Human HEK293T cells overexpressing CerS6 lacking its C-terminal DxRSDxE motif versus empty-vector control

HEK293T cells were transfected for 48 hours with Flag-tagged ceramide synthase 6 lacking residues 338–344, or with empty pcDNA vector. Residues 338–344 form a C-terminal DxRSDxE motif found only in ceramide synthases. Removing the motif leaves the enzyme active in vitro but impairs its dimerization with CerS2. In cells, unlike the full-length enzyme, the truncated form did not raise cellular C16 ceramide.

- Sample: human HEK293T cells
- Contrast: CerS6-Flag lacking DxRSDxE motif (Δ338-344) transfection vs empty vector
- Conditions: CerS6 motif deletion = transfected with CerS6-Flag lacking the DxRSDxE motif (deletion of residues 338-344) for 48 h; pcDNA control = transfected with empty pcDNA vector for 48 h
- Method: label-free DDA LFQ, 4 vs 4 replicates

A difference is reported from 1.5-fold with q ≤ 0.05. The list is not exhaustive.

Of 5774 proteins tested, 4 were higher and 1 lower in “CerS6 motif deletion” than in “pcDNA control”.

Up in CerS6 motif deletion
symbol	accession	protein	factor
CERS6	Q6ZMG9	Ceramide synthase 6	63×
TRIM23	P36406	E3 ubiquitin-protein ligase TRIM23	7.2×
PAIP2	Q9BPZ3	Polyadenylate-binding protein-interacting protein 2	7.2×
HIGD2A	Q9BW72	HIG1 domain family member 2A, mitochondrial	4.1×

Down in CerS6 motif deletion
gene	accession	description	factor
MAD1L1	Q9Y6D9	Mitotic spindle assembly checkpoint protein MAD1	2.1×

Apart from the overexpressed CerS6 itself, a handful of proteins pass the significance test. The largest increases are in the E3 ligase TRIM23, the translation repressor PAIP2 and the mitochondrial protein HIGD2A, and the spindle checkpoint protein MAD1L1 is lower.